Sus scrofa ITIH4 Inter-alpha-trypsin inhibitor heavy chain H4

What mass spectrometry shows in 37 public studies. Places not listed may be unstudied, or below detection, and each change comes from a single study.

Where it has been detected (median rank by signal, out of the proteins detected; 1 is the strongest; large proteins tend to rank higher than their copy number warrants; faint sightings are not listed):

blood plasma; no. 26 of 1000 (1 study)
cerebrospinal fluid; no. 27 of 740 (1 study)
lung upper lobe; no. 65 of 2900 (1 study)
blood serum; no. 31 of 320 (1 study)
lung lower lobe; no. 110 of 3200 (1 study)
right atrium; no. 200 of 5200 (1 study)
breast; no. 140 of 2200 (1 study)
left ventricle; no. 300 of 5000 (1 study)
right ventricle; no. 330 of 5000 (1 study)
lung; no. 320 of 4600 (1 study)
granulosa cells; no. 310 of 4300 (1 study)
left atrium; no. 390 of 5200 (1 study)
lung; no. 350 of 4200 (2 studies, 270 to 440)
longissimus dorsi muscle; no. 410 of 5100 (1 study)
jejunum (Sus scrofa domesticus with Porcine epidemic diarrhea virus); no. 270 of 1300 (1 study)
endometrium; no. 550 of 5100 (1 study)
artery; no. 360 of 2100 (1 study)
heart; no. 380 of 1700 (3 studies, 320 to 990)
liver; no. 710 of 3700 (2 studies, 660 to 760)
pituitary gland; no. 970 of 6400 (1 study)
heart left ventricle; no. 710 of 2400 (2 studies, 490 to 940)
kidney; no. 900 of 3300 (1 study)
liver; no. 620 of 1500 (1 study)
stomach fundus; no. 800 of 2400 (1 study)
pancreas; no. 1600 of 6500 (2 studies, 600 to 2600)
fermented sausage (Sus scrofa with Lactococcus lactis); no. 900 of 1900 (1 study)
skeletal muscle; no. 1300 of 3000 (1 study)
jejunum; no. 850 of 1300 (1 study)
ileum; no. 1400 of 3300 (1 study)
stomach pylorus; no. 1400 of 3000 (1 study)
distal colon; no. 1500 of 3200 (1 study)
cecum; no. 1500 of 3500 (1 study)
duodenum; no. 1600 of 3500 (1 study)
oocytes; no. 1200 of 1700 (1 study)
proximal colon; no. 1900 of 3500 (1 study)
caudate nucleus; no. 3300 of 5100 (1 study)

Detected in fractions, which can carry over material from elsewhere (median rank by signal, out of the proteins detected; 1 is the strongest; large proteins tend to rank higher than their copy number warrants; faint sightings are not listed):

blood plasma, depleted of abundant proteins; no. 6 of 1100 (1 study)
blood serum, depleted of abundant proteins; no. 7 of 390 (1 study)
seminal plasma, extracellular vesicles; no. 140 of 1500 (4 studies, 42 to 350)
heart, extracellular matrix; no. 110 of 530 (1 study)
small intestine, decellularized extracellular matrix; no. 160 of 730 (1 study)
artery, decellularized extracellular matrix; no. 690 of 2400 (1 study)

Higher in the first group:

blood serum of weaned male Large White piglets | meningitis caused by Streptococcus suis vs healthy | 1.7-fold (n=10)
jejunum of 7-day-old piglets | PEDV infection vs uninfected control | 5.7-fold (n=7)
liver of 3-day-old wild-type piglets | born to hyperglycemic mothers vs born to normoglycemic mothers | 1.8-fold (n=9)
skeletal muscle (tibialis cranialis) of 3.5-month-old pigs | Duchenne muscular dystrophy model (DMD exon 52 deletion) vs wild type | 1.7-fold (n=3)